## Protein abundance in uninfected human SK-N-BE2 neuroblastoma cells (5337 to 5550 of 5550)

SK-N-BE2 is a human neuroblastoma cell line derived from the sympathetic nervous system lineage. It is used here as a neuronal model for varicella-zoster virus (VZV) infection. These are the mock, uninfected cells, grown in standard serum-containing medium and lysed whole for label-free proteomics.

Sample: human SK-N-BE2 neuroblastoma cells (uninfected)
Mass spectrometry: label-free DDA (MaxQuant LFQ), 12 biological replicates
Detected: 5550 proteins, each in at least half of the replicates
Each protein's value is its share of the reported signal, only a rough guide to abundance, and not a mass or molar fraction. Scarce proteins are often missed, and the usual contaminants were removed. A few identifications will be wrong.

symbol	matched species	amount (ppm)
HASPIN	Homo sapiens	3
CEBPB	Homo sapiens	3
ATR	Homo sapiens	3
ZNF644	Homo sapiens	3
FPGS	Homo sapiens	3
ANKRD50	Homo sapiens	3
NEIL2	Homo sapiens	2.9
TMEM208	Homo sapiens	2.9
NR2F6	Homo sapiens	2.9
DCAF10	Homo sapiens	2.9
GABPB1	Homo sapiens	2.9
TSEN15	Homo sapiens	2.9
ZWINT	Homo sapiens	2.9
ALG13	Homo sapiens	2.9
TMEM259	Homo sapiens	2.9
SH3BP1	Homo sapiens	2.9
FER	Homo sapiens	2.9
GEMIN8	Homo sapiens	2.9
KIFAP3	Homo sapiens	2.8
SAMD4B	Homo sapiens	2.8
FZD7	Homo sapiens	2.8
AUTS2	Homo sapiens	2.8
SLC12A4/SLC12A6	Homo sapiens	2.8
FAM184B	Homo sapiens	2.8
RNF220	Homo sapiens	2.8
REXO1	Homo sapiens	2.8
RUNX1T1	Homo sapiens	2.8
FAAP100	Homo sapiens	2.8
COPS7A	Homo sapiens	2.8
KDM6A	Homo sapiens	2.8
AMFR	Homo sapiens	2.8
DCP1B	Homo sapiens	2.8
GAB1	Homo sapiens	2.8
ANAPC16	Homo sapiens	2.8
HRAS	Homo sapiens	2.8
ARMCX2	Homo sapiens	2.8
CTSF	Homo sapiens	2.7
SLC7A2	Homo sapiens	2.7
USP30	Homo sapiens	2.7
AGTRAP	Homo sapiens	2.7
NAA38	Homo sapiens	2.7
PRPF18	Homo sapiens	2.7
TRMT13	Homo sapiens	2.7
ZNF691	Homo sapiens	2.7
TLK1	Homo sapiens	2.7
TCEAL1	Homo sapiens	2.7
LMBRD2	Homo sapiens	2.7
KCNH2	Homo sapiens	2.7
RMC1	Homo sapiens	2.7
LRRC8D	Homo sapiens	2.7
GATAD1	Homo sapiens	2.7
GSTCD	Homo sapiens	2.7
DTNB	Homo sapiens	2.6
NEMP1	Homo sapiens	2.6
MTMR6	Homo sapiens	2.6
NSMAF	Homo sapiens	2.6
SMG5	Homo sapiens	2.6
TYW1	Homo sapiens	2.6
HACD2	Homo sapiens	2.6
PEX13	Homo sapiens	2.6
METTL2B	Homo sapiens	2.6
APOL2	Homo sapiens	2.6
MBD1	Homo sapiens	2.6
SLC25A44	Homo sapiens	2.5
SPRYD7	Homo sapiens	2.5
HAUS2	Homo sapiens	2.5
CEP68	Homo sapiens	2.5
ZFP36L2	Homo sapiens	2.5
SIRT3	Homo sapiens	2.5
ZNF768	Homo sapiens	2.5
SBF2	Homo sapiens	2.5
PGAP4	Homo sapiens	2.5
AFF1	Homo sapiens	2.5
SUMO3	Homo sapiens	2.4
BEND3	Homo sapiens	2.4
MKKS	Homo sapiens	2.4
SLC25A29	Homo sapiens	2.4
ASB6	Homo sapiens	2.4
GCAT	Homo sapiens	2.4
USP42	Homo sapiens	2.4
CLK4	Homo sapiens	2.4
GPN3	Homo sapiens	2.4
NUDT15	Homo sapiens	2.4
FAM168A	Homo sapiens	2.4
RANBP10	Homo sapiens	2.4
KSR1	Homo sapiens	2.4
TRAPPC1	Homo sapiens	2.4
WDR54	Homo sapiens	2.4
MAP3K7	Homo sapiens	2.4
ZNF3	Homo sapiens	2.3
DAGLB	Homo sapiens	2.3
FAM117B	Homo sapiens	2.3
RIMS3	Homo sapiens	2.3
COG1	Homo sapiens	2.3
MUTYH	Homo sapiens	2.3
ARG2	Homo sapiens	2.3
SMAD3	Homo sapiens	2.3
WDR7	Homo sapiens	2.3
RC3H1	Homo sapiens	2.3
TMEM161A	Homo sapiens	2.3
ACOT8	Homo sapiens	2.2
CLMN	Homo sapiens	2.2
CCDC82	Homo sapiens	2.2
YIF1B	Homo sapiens	2.2
ROCK1	Homo sapiens	2.2
DMAC2L	Homo sapiens	2.2
PPDPF	Homo sapiens	2.2
CRTC2	Homo sapiens	2.2
BANP	Homo sapiens	2.2
DAP	Homo sapiens	2.2
CEP250	Homo sapiens	2.2
MUS81	Homo sapiens	2.2
B4GALT4	Homo sapiens	2.2
MNT	Homo sapiens	2.2
NFAT5	Homo sapiens	2.2
TUBGCP5	Homo sapiens	2.1
MEF2D	Homo sapiens	2.1
RELN	Homo sapiens	2.1
VLDLR	Homo sapiens	2.1
HSPBAP1	Homo sapiens	2.1
H1-6	Homo sapiens	2.1
BRMS1L	Homo sapiens	2.1
HDHD2	Homo sapiens	2.1
EXOC6B	Homo sapiens	2.1
URM1	Homo sapiens	2
ENTR1	Homo sapiens	2
ARL6	Homo sapiens	2
ITGA4	Homo sapiens	2
NFKBIB	Homo sapiens	2
KIAA0930	Homo sapiens	2
PRR36	Homo sapiens	2
TSPAN7	Homo sapiens	2
BRD9	Homo sapiens	2
TEFM	Homo sapiens	2
CCDC167	Homo sapiens	2
ATN1	Homo sapiens	2
SPIRE1	Homo sapiens	2
MTMR1	Homo sapiens	1.9
SEC61A2	Homo sapiens	1.9
ARHGAP26	Homo sapiens	1.9
ARHGAP12	Homo sapiens	1.9
ADAMTS4	Homo sapiens	1.9
STXBP5	Homo sapiens	1.9
PAK4	Homo sapiens	1.9
CSNK1G3	Homo sapiens	1.9
IFT81	Homo sapiens	1.8
LMCD1	Homo sapiens	1.8
PARP12	Homo sapiens	1.8
CKAP2L	Homo sapiens	1.8
FASTKD3	Homo sapiens	1.8
NSG1	Homo sapiens	1.8
KDM8	Homo sapiens	1.8
C9orf40	Homo sapiens	1.8
E4F1	Homo sapiens	1.8
NMRAL1	Homo sapiens	1.7
KIAA1549	Homo sapiens	1.7
CCDC71L	Homo sapiens	1.7
Q4JQS1	Varicella-zoster virus	1.7
IFT70B/IFT70A	Homo sapiens	1.7
FARS2	Homo sapiens	1.7
DNAJB14	Homo sapiens	1.7
MED26	Homo sapiens	1.6
MRC2	Homo sapiens	1.6
BBX	Homo sapiens	1.6
CAPG	Homo sapiens	1.6
JPH4	Homo sapiens	1.6
GALNT13	Homo sapiens	1.6
PDSS2	Homo sapiens	1.5
SVIL	Homo sapiens	1.5
ZNF414	Homo sapiens	1.5
COMMD5	Homo sapiens	1.5
ZBTB17	Homo sapiens	1.5
PIAS4	Homo sapiens	1.5
TRIP10	Homo sapiens	1.5
SMAD9	Homo sapiens	1.5
CHD9	Homo sapiens	1.4
GPRASP2	Homo sapiens	1.4
ATRN	Homo sapiens	1.4
TNRC6A	Homo sapiens	1.4
CTNNAL1	Homo sapiens	1.4
PHF21B	Homo sapiens	1.4
SNAP47	Homo sapiens	1.3
PCSK1N	Homo sapiens	1.3
RFTN1	Homo sapiens	1.3
L3MBTL3	Homo sapiens	1.3
TADA2B	Homo sapiens	1.3
SREK1IP1	Homo sapiens	1.3
TRMT10A	Homo sapiens	1.3
ZFTRAF1	Homo sapiens	1.3
FBXO45	Homo sapiens	1.3
ZDHHC6	Homo sapiens	1.3
FAM120C	Homo sapiens	1.3
RBSN	Homo sapiens	1.3
LHPP	Homo sapiens	1.3
NUBPL	Homo sapiens	1.3
ARL15	Homo sapiens	1.2
SLC12A7	Homo sapiens	1.2
ADAT2	Homo sapiens	1.2
YY1AP1	Homo sapiens	1.1
MED7	Homo sapiens	1.1
JADE3	Homo sapiens	1
HIVEP2	Homo sapiens	1
TMEM237	Homo sapiens	0.98
ARMC9	Homo sapiens	0.94
NCKIPSD	Homo sapiens	0.84
ZNF219	Homo sapiens	0.77
ABHD5	Homo sapiens	0.76
AKT2	Homo sapiens	0.71
MGRN1/RNF157	Homo sapiens	0.69
ANO8	Homo sapiens	0.67
SLX4IP	Homo sapiens	0.63
TSR3	Homo sapiens	0.54
ZNF771	Homo sapiens	0.5
ETV3	Homo sapiens	0.44